**XAB2 (XPA binding protein 2) in Sus scrofa**

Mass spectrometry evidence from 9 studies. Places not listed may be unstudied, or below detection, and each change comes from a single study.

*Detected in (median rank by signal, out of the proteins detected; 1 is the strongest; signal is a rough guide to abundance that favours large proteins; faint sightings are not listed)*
ileum; no. 1200 of 3300 (1 study)
endometrium; no. 1700 of 5100 (1 study)
granulosa cells; no. 1700 of 3700 (2 studies, 1100 to 2200)
duodenum; no. 1600 of 3500 (1 study)
cecum; no. 1800 of 3500 (1 study)
proximal colon; no. 2000 of 3500 (1 study)
pancreatic ductal organoids; no. 3400 of 8300 (1 study)
pancreas; no. 3300 of 6500 (2 studies, 3200 to 3400)
lung; no. 3700 of 6100 (1 study)
anterior pituitary cells; no. 4200 of 6400 (1 study)